# Drosophila melanogaster tau (Microtubule-associated protein)

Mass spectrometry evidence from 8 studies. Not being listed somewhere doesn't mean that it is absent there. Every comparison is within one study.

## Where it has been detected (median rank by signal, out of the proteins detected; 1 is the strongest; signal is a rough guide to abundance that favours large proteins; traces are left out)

- head	no. 660 of 5300 (3 studies, 590 to 910)
- larva	no. 1300 of 5000 (1 study)
- prepupa	no. 1600 of 6900 (1 study)
- testis	no. 3900 of 5700 (1 study)

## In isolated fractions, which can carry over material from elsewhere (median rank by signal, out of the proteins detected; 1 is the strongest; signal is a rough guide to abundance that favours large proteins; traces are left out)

- brain, mitochondria	no. 240 of 2000 (1 study)

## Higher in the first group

- indirect flight muscles of adult Drosophila melanogaster | salm knockdown vs wild type | 2.2× (n=2)

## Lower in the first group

- dissected guts of adult female Drosophila melanogaster | P. entomophila infection (16 h) vs uninfected | 1.8× (n=5)